## Shigella flexneri M90T proteome after deletion of the tRNA-modifying enzyme mnmG [1-199 of 399]

MnmG is an FAD-dependent enzyme that forms a complex with the GTPase MnmE to modify the wobble uridine at position 34 of several tRNAs, which tunes codon reading during translation. Wild-type and mnmG-deleted Shigella flexneri M90T were grown in LB broth at 37 °C, and whole-cell proteomes were compared.

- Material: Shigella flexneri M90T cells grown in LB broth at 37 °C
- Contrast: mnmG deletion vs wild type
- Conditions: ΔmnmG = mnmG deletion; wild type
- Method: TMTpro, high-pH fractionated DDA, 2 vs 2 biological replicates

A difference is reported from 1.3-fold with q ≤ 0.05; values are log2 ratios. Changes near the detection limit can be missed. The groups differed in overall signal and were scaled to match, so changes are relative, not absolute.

Of 2073 proteins compared, 140 were higher and 259 lower in “ΔmnmG” than in “wild type”.

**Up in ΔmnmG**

| symbol | description | log2 fold change | same direction in | q |
| --- | --- | --- | --- | --- |
| yedE | selenium metabolism membrane protein YedE/FdhT | +2.0 | 2/2 | 0.0001 |
| treC | alpha,alpha-phosphotrehalase | +1.6 | 2/2 | 0.0001 |
| treB | PTS trehalose transporter subunit IIBC | +1.5 | 2/2 | 0.0001 |
| EKN05_006060 | porin | +1.3 | 2/2 | 0.0004 |
| actP | cation/acetate symporter ActP | +1.2 | 2/2 | 0.0004 |
| EKN05_024455 | phosphatase PAP2 family protein | +1.2 | 2/2 | 0.0005 |
| EKN05_001780 | 6-phospho-beta-glucosidase | +1.1 | 2/2 | 0.0003 |
| EKN05_021175 | dicarboxylate/amino acid:cation symporter | +1.0 | 2/2 | 0.0003 |
| sdhD | succinate dehydrogenase membrane anchor subunit | +0.9 | 2/2 | 0.0005 |
| ftnA | non-heme ferritin | +0.9 | 2/2 | 0.003 |
| EKN05_009630 | FAD-binding oxidoreductase | +0.9 | 2/2 | 0.0004 |
| EKN05_014980 | (Fe-S)-binding protein | +0.9 | 2/2 | 0.0003 |
| lrhA | transcriptional regulator LrhA | +0.9 | 2/2 | 0.0003 |
| stpA | DNA-binding protein StpA | +0.8 | 2/2 | 0.001 |
| EKN05_009625 | 4-aminobutyrate transaminase | +0.8 | 2/2 | 0.0005 |
| EKN05_004755 | NAD(P)-dependent oxidoreductase | +0.8 | 2/2 | 0.0005 |
| EKN05_019250 | hypothetical protein | +0.8 | 2/2 | 0.02 |
| ydjY | protein YdjY | +0.8 | 2/2 | 0.0009 |
| lldP | L-lactate permease | +0.8 | 2/2 | 0.0004 |
| EKN05_009990 | DNA-binding transcriptional regulator H-NS | +0.8 | 2/2 | 0.002 |
| EKN05_023110 | DEAD/DEAH family ATP-dependent RNA helicase | +0.8 | 2/2 | 0.0004 |
| sodB | superoxide dismutase | +0.8 | 2/2 | 0.001 |
| EKN05_017550 | HlyC/CorC family transporter | +0.7 | 2/2 | 0.0004 |
| yciH | stress response translation initiation inhibitorYciH | +0.7 | 2/2 | 0.0004 |
| sdhA | succinate dehydrogenase flavoprotein subunit | +0.7 | 2/2 | 0.0006 |
| EKN05_018200 | DUF485 domain-containing protein | +0.7 | 2/2 | 0.001 |
| hybA | hydrogenase 2 operon protein HybA | +0.7 | 2/2 | 0.002 |
| EKN05_023490 | DUF1778 domain-containing protein | +0.7 | 2/2 | 0.001 |
| emrR | multidrug efflux transporter EmrABtranscriptional repressor EmrR | +0.7 | 2/2 | 0.0005 |
| trpR | trp operon repressor | +0.7 | 2/2 | 0.003 |
| mglA | galactose/methyl galactoside ABC transporterATP-binding protein MglA | +0.7 | 2/2 | 0.0005 |
| phoE | phosphoporin PhoE | +0.7 | 2/2 | 0.005 |
| ompF | Outer membrane porin F | +0.7 | 2/2 | 0.0005 |
| EKN05_011725 | DUF882 domain-containing protein | +0.7 | 2/2 | 0.0008 |
| traX | type-F conjugative transfer system pilinacetylase TraX | +0.7 | 2/2 | 0.001 |
| EKN05_022825 | N-acetylmannosamine-6-phosphate 2-epimerase | +0.7 | 2/2 | 0.0005 |
| EKN05_007975 | fumarate hydratase | +0.6 | 2/2 | 0.0005 |
| kdsC | 3-deoxy-manno-octulosonate-8-phosphatase KdsC | +0.6 | 2/2 | 0.003 |
| EKN05_017475 | 3-ketoacyl-ACP reductase | +0.6 | 2/2 | 0.003 |
| tsaC | L-threonylcarbamoyladenylate synthase type 1TsaC | +0.6 | 2/2 | 0.0006 |
| EKN05_004950 | damage-inducible protein DinI | +0.6 | 2/2 | 0.002 |
| mdtK | multidrug efflux MATE transporter MdtK | +0.6 | 2/2 | 0.0006 |
| sucA | 2-oxoglutarate dehydrogenase E1 component | +0.6 | 2/2 | 0.001 |
| cspA | RNA chaperone/antiterminator CspA | +0.6 | 2/2 | 0.003 |
| aroE | shikimate dehydrogenase | +0.6 | 2/2 | 0.0007 |
| hybC | hydrogenase 2 large subunit | +0.6 | 2/2 | 0.002 |
| odhB | 2-oxoglutarate dehydrogenase complexdihydrolipoyllysine-residue succinyltransferase | +0.6 | 2/2 | 0.0007 |
| EKN05_016535 | carnitinyl-CoA dehydratase | +0.6 | 2/2 | 0.002 |
| EKN05_018380 | class I fumarate hydratase | +0.6 | 2/2 | 0.0007 |
| EKN05_014690 | nucleoside-specific channel-forming protein Tsx | +0.6 | 2/2 | 0.0007 |
| EKN05_006930 | hypothetical protein | +0.6 | 2/2 | 0.009 |
| EKN05_013085 | molecular chaperone HscC | +0.6 | 2/2 | 0.001 |
| eptB | kdo(2)-lipid A phosphoethanolamine7''-transferase | +0.6 | 2/2 | 0.0008 |
| EKN05_023000 |  | +0.6 | 2/2 | 0.0008 |
| rbfA | 30S ribosome-binding factor RbfA | +0.6 | 2/2 | 0.001 |
| EKN05_012220 | transporter | +0.6 | 2/2 | 0.0008 |
| ydgT | transcription modulator YdgT | +0.6 | 2/2 | 0.006 |
| EKN05_000655 | YggU family protein | +0.6 | 2/2 | 0.0008 |
| etp | protein-tyrosine-phosphatase Etp | +0.6 | 2/2 | 0.001 |
| nrdG | anaerobic ribonucleoside-triphosphatereductase-activating protein | +0.5 | 2/2 | 0.001 |
| lpxT | Kdo(2)-lipid A phosphotransferase | +0.5 | 2/2 | 0.0008 |
| hybG | hydrogenase 2 maturation protein | +0.5 | 2/2 | 0.002 |
| dkgB | 2,5-didehydrogluconate reductase DkgB | +0.5 | 2/2 | 0.0008 |
| EKN05_006460 | hypothetical protein | +0.5 | 2/2 | 0.003 |
| yedF | putative sulfurtransferase YedF | +0.5 | 2/2 | 0.01 |
| kgtP | alpha-ketoglutarate permease | +0.5 | 2/2 | 0.001 |
| EKN05_022770 | DUF1043 family protein | +0.5 | 2/2 | 0.006 |
| cptA | phosphoethanolamine transferase CptA | +0.5 | 2/2 | 0.0009 |
| rluB | 23S rRNA pseudouridine(2605) synthase RluB | +0.5 | 2/2 | 0.001 |
| priA | primosomal protein N' | +0.5 | 2/2 | 0.001 |
| atpF | F0F1 ATP synthase subunit B | +0.5 | 2/2 | 0.006 |
| dauA | C4-dicarboxylic acid transporter DauA | +0.5 | 2/2 | 0.001 |
| atpC | F0F1 ATP synthase subunit epsilon | +0.5 | 2/2 | 0.001 |
| cdd | cytidine deaminase | +0.5 | 2/2 | 0.001 |
| yciA | acyl-CoA thioester hydrolase YciA | +0.5 | 2/2 | 0.001 |
| rsmG | 16S rRNA (guanine(527)-N(7))-methyltransferaseRsmG | +0.5 | 2/2 | 0.002 |
| rcsB | transcriptional regulator RcsB | +0.5 | 2/2 | 0.001 |
| EKN05_000475 | HyaD/HybD family hydrogenase maturationendopeptidase | +0.5 | 2/2 | 0.002 |
| napA | periplasmic nitrate reductase subunit alpha | +0.5 | 2/2 | 0.01 |
| murQ | N-acetylmuramic acid 6-phosphate etherase | +0.5 | 2/2 | 0.001 |
| EKN05_019100 | 3-dehydro-L-gulonate 2-dehydrogenase | +0.5 | 2/2 | 0.001 |
| yfcC | putative basic amino acid antiporter YfcC | +0.5 | 2/2 | 0.03 |
| iadA | beta-aspartyl-peptidase | +0.5 | 2/2 | 0.001 |
| EKN05_003565 | putative DNA-binding transcriptional regulator | +0.5 | 2/2 | 0.001 |
| hscB | co-chaperone HscB | +0.5 | 2/2 | 0.001 |
| EKN05_013240 | LexA regulated protein | +0.5 | 2/2 | 0.001 |
| zapB | septal ring assembly protein ZapB | +0.5 | 2/2 | 0.02 |
| caiC | crotonobetaine/carnitine-CoA ligase | +0.5 | 2/2 | 0.003 |
| deoC | deoxyribose-phosphate aldolase | +0.5 | 2/2 | 0.001 |
| EKN05_017820 | N-acetylneuraminate epimerase | +0.5 | 2/2 | 0.003 |
| EKN05_022830 | N-acetylmannosamine kinase | +0.5 | 2/2 | 0.001 |
| chbA | PTS N,N'-diacetylchitobiose transporter subunitIIA | +0.5 | 2/2 | 0.004 |
| EKN05_000435 | TIGR00645 family protein | +0.5 | 2/2 | 0.002 |
| lysS | lysine--tRNA ligase | +0.5 | 2/2 | 0.001 |
| thrS | threonine--tRNA ligase | +0.5 | 2/2 | 0.001 |
| puuC | aldehyde dehydrogenase PuuC | +0.5 | 2/2 | 0.003 |
| cra | catabolite repressor/activator | +0.5 | 2/2 | 0.001 |
| pmrB | two-component system sensor histidine kinasePmrB | +0.4 | 2/2 | 0.01 |
| tatB | Sec-independent protein translocase subunit TatB | +0.4 | 2/2 | 0.01 |

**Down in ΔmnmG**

| gene | protein | log2 fold change | same direction in | q |
| --- | --- | --- | --- | --- |
| fhuA | ferrichrome porin FhuA | -2.1 | 2/2 | 0.0001 |
| mnmG | tRNA uridine-5-carboxymethylaminomethyl(34)synthesis enzyme MnmG | -1.9 | 2/2 | 0.0001 |
| EKN05_024725 | type III secretion system needle complex protein | -1.8 | 2/2 | 0.0004 |
| EKN05_022900 | ribosome hibernation promoting factor | -1.6 | 2/2 | 0.0007 |
| EKN05_024790 | invasin IpaA | -1.6 | 2/2 | 0.0001 |
| nirD | nitrite reductase small subunit NirD | -1.5 | 2/2 | 0.0004 |
| EKN05_008315 | DUF1161 domain-containing protein | -1.4 | 2/2 | 0.006 |
| icsP | omptin family outer membrane protease IcsP | -1.4 | 2/2 | 0.0002 |
| yehY | glycine betaine ABC transporter permease YehY | -1.4 | 2/2 | 0.0004 |
| pyrE | orotate phosphoribosyltransferase | -1.4 | 2/2 | 0.0002 |
| panB | 3-methyl-2-oxobutanoate hydroxymethyltransferase | -1.3 | 2/2 | 0.0002 |
| gadC | glutamate:gamma-aminobutyrate antiporter | -1.3 | 2/2 | 0.0005 |
| EKN05_022185 | nitrite reductase large subunit | -1.3 | 2/2 | 0.0005 |
| EKN05_024000 | type III secretion system effectorphosphothreonine lyase | -1.2 | 2/2 | 0.0003 |
| EKN05_024800 | Virulence regulon transcriptional activator VirB | -1.1 | 2/2 | 0.0003 |
| EKN05_023905 | hypothetical protein | -1.1 | 2/2 | 0.0008 |
| hdeB | acid-activated periplasmic chaperone HdeB | -1.1 | 2/2 | 0.002 |
| EKN05_007335 | sulfate ABC transporter substrate-bindingprotein | -1.1 | 2/2 | 0.004 |
| glpC | anaerobic glycerol-3-phosphate dehydrogenasesubunit C | -1.1 | 2/2 | 0.0004 |
| osmF | glycine betaine ABC transporter substrate-bindingprotein OsmF | -1.1 | 2/2 | 0.0003 |
| EKN05_007420 | glutamate decarboxylase | -1.1 | 2/2 | 0.0003 |
| EKN05_018980 | glutamate decarboxylase | -1.1 | 2/2 | 0.0003 |
| EKN05_012625 | kinase inhibitor | -1.1 | 2/2 | 0.0003 |
| rlmM | 23S rRNA (cytidine(2498)-2'-O)-methyltransferaseRlmM | -1.0 | 2/2 | 0.0003 |
| EKN05_009190 | DUF1480 family protein | -1.0 | 2/2 | 0.0005 |
| EKN05_011930 | hydrolase | -1.0 | 2/2 | 0.0003 |
| ipaD | type III secretion system needle tip complexprotein IpaD | -1.0 | 2/2 | 0.0003 |
| pdxY | pyridoxal kinase PdxY | -1.0 | 2/2 | 0.0003 |
| adhE | bifunctional acetaldehyde-CoA/alcoholdehydrogenase | -1.0 | 2/2 | 0.0005 |
| EKN05_012155 | arginine ABC transporter substrate-bindingprotein | -1.0 | 2/2 | 0.0003 |
| glpB | glycerol-3-phosphate dehydrogenase subunit GlpB | -1.0 | 2/2 | 0.0006 |
| EKN05_024040 | phosphatase PAP2 family protein | -1.0 | 2/2 | 0.0004 |
| dhaK | dihydroxyacetone kinase subunit DhaK | -1.0 | 2/2 | 0.0003 |
| EKN05_000830 | phosphoglycerate kinase | -0.9 | 2/2 | 0.0003 |
| EKN05_024625 | hypothetical protein | -0.9 | 2/2 | 0.001 |
| fhuC | Fe3+-hydroxamate ABC transporter ATP-bindingprotein FhuC | -0.9 | 2/2 | 0.0003 |
| EKN05_023710 | hypothetical protein | -0.9 | 2/2 | 0.0003 |
| slp | outer membrane lipoprotein Slp | -0.9 | 2/2 | 0.001 |
| EKN05_024675 | EscV/YscV/HrcV family type III secretion systemexport apparatus protein | -0.9 | 2/2 | 0.0003 |
| gadW | acid resistance transcriptional activator GadW | -0.9 | 2/2 | 0.0008 |
| lysA | diaminopimelate decarboxylase | -0.9 | 2/2 | 0.0005 |
| osmE | osmotically-inducible lipoprotein OsmE | -0.9 | 2/2 | 0.0003 |
| ghrB | glyoxylate/hydroxypyruvate reductase GhrB | -0.9 | 2/2 | 0.0003 |
| EKN05_000895 | D-3-phosphoglycerate dehydrogenase | -0.9 | 2/2 | 0.0003 |
| EKN05_024780 | IpaC/SipC family type III secretion systemeffector | -0.9 | 2/2 | 0.0003 |
| osmC | peroxiredoxin OsmC | -0.9 | 2/2 | 0.0004 |
| argC | N-acetyl-gamma-glutamyl-phosphate reductase | -0.9 | 2/2 | 0.0005 |
| EKN05_019665 | lysine 6-monooxygenase | -0.9 | 2/2 | 0.0005 |
| EKN05_007155 | VOC family protein | -0.8 | 2/2 | 0.0004 |
| EKN05_004040 | YfbU family protein | -0.8 | 2/2 | 0.0004 |
| EKN05_021155 | AsmA family protein | -0.8 | 2/2 | 0.0004 |
| EKN05_018105 | quinone oxidoreductase | -0.8 | 2/2 | 0.0004 |
| EKN05_008865 | NADP-specific glutamate dehydrogenase | -0.8 | 2/2 | 0.0008 |
| EKN05_024840 | hypothetical protein | -0.8 | 2/2 | 0.0004 |
| yehX | glycine betaine ABC transporter ATP bindingprotein YehX | -0.8 | 2/2 | 0.0004 |
| EKN05_024645 | EscR/YscR/HrcR family type III secretion systemexport apparatus protein | -0.8 | 2/2 | 0.002 |
| gadX | DNA-binding transcriptional regulator GadX | -0.8 | 2/2 | 0.001 |
| EKN05_019400 | UDP-glucose--(galactosyl) LPSalpha1,2-glucosyltransferase | -0.8 | 2/2 | 0.0004 |
| EKN05_016815 | YjjI family glycine radical enzyme | -0.8 | 2/2 | 0.0007 |
| cpxP | cell-envelope stress modulator CpxP | -0.8 | 2/2 | 0.002 |
| fruK | 1-phosphofructokinase | -0.8 | 2/2 | 0.0004 |
| sodA | superoxide dismutase | -0.8 | 2/2 | 0.0005 |
| rof | Rho-binding antiterminator | -0.8 | 2/2 | 0.01 |
| EKN05_001480 | integrase | -0.8 | 2/2 | 0.0005 |
| tdcE | 2-ketobutyrate formate-lyase/pyruvateformate-lyase | -0.8 | 2/2 | 0.0004 |
| EKN05_024445 | type II toxin-antitoxin system RelB/DinJ familyantitoxin | -0.8 | 2/2 | 0.003 |
| flhA | formate hydrogenlyase transcriptional activatorFlhA | -0.8 | 2/2 | 0.0004 |
| EKN05_001380 | DUF2799 domain-containing protein | -0.8 | 2/2 | 0.0006 |
| osmY | molecular chaperone OsmY | -0.8 | 2/2 | 0.0008 |
| narJ | nitrate reductase molybdenum cofactor assemblychaperone | -0.7 | 2/2 | 0.0004 |
| dkgA | 2,5-didehydrogluconate reductase DkgA | -0.7 | 2/2 | 0.0004 |
| pfkA | 6-phosphofructokinase | -0.7 | 2/2 | 0.0004 |
| argE | acetylornithine deacetylase | -0.7 | 2/2 | 0.0005 |
| yhjD | inner membrane protein YhjD | -0.7 | 2/2 | 0.0005 |
| poxB | ubiquinone-dependent pyruvate dehydrogenase | -0.7 | 2/2 | 0.0005 |
| tdcD | propionate kinase | -0.7 | 2/2 | 0.001 |
| yajO | 1-deoxyxylulose-5-phosphate synthase YajO | -0.7 | 2/2 | 0.0005 |
| pheA | bifunctional chorismate mutase/prephenatedehydratase | -0.7 | 2/2 | 0.0005 |
| EKN05_008760 | ATP-independent periplasmic protein-refoldingchaperone | -0.7 | 2/2 | 0.0005 |
| rraB | ribonuclease E inhibitor RraB | -0.7 | 2/2 | 0.002 |
| yghU | glutathione-dependent disulfide-bondoxidoreductase | -0.7 | 2/2 | 0.0005 |
| EKN05_022280 | protein SlyX | -0.7 | 2/2 | 0.02 |
| dhaM | dihydroxyacetone kinase subunit DhaM | -0.7 | 2/2 | 0.0005 |
| EKN05_024755 | Virulence protein IcsB | -0.7 | 2/2 | 0.0006 |
| pflB | formate C-acetyltransferase | -0.7 | 2/2 | 0.002 |
| EKN05_019575 | tetratricopeptide repeat protein | -0.7 | 2/2 | 0.0005 |
| msrA | peptide-methionine (S)-S-oxide reductase MsrA | -0.7 | 2/2 | 0.0005 |
| EKN05_023985 | hypothetical protein | -0.7 | 2/2 | 0.0008 |
| ldhA | D-lactate dehydrogenase | -0.7 | 2/2 | 0.0005 |
| sitB | iron/manganese ABC transporter ATP-bindingprotein SitB | -0.7 | 2/2 | 0.0009 |
| kbp | potassium binding protein Kbp | -0.7 | 2/2 | 0.0008 |
| dhaL | dihydroxyacetone kinase ADP-binding subunit DhaL | -0.7 | 2/2 | 0.0005 |
| clsB | cardiolipin synthase ClsB | -0.7 | 2/2 | 0.003 |
| arnB | UDP-4-amino-4-deoxy-L-arabinose aminotransferase | -0.7 | 2/2 | 0.004 |
| malP | maltodextrin phosphorylase | -0.7 | 2/2 | 0.0005 |
| sipB | type III secretion system needle tip complexprotein SipB | -0.7 | 2/2 | 0.0006 |
| gcvT | glycine cleavage system aminomethyltransferaseGcvT | -0.7 | 2/2 | 0.0005 |
| EKN05_004640 | fused PTS fructose transporter subunit IIA/HPrprotein | -0.7 | 2/2 | 0.0005 |
| spaM | surface presentation of antigens protein SpaM | -0.6 | 2/2 | 0.0006 |
| argH | argininosuccinate lyase | -0.6 | 2/2 | 0.0006 |

Virulence plasmid products fall, including VirB, IpaA, IpaD, IcsP and a type III secretion needle complex protein. Acid-resistance proteins (GadC, glutamate decarboxylases, HdeB, GadX) also fall. Ferrichrome porin FhuA drops strongly, while trehalose utilisation proteins and the selenium-related membrane protein YedE rise.